== TCDM_06036 – Glycerate kinase in Trypanosoma cruzi ==

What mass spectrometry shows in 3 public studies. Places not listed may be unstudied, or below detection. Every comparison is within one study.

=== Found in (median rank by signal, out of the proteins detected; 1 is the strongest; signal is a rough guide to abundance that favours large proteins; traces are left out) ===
cultured cells | #120 of 3200 (3 studies, 28 to 310)

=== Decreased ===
metacyclic trypomastigotes vs epimastigotes [Trypanosoma cruzi Sylvio X10 metacyclic trypomastigotes purified from culture vs Trypanosoma cruzi Sylvio X10 epimastigotes from axenic culture]: 2.4-fold (n=4)
amastigotes vs epimastigotes [Trypanosoma cruzi Sylvio X10 amastigotes purified from infected H9-C2 cardiomyocyte cultures vs Trypanosoma cruzi Sylvio X10 epimastigotes from axenic culture]: 13-fold (n=4)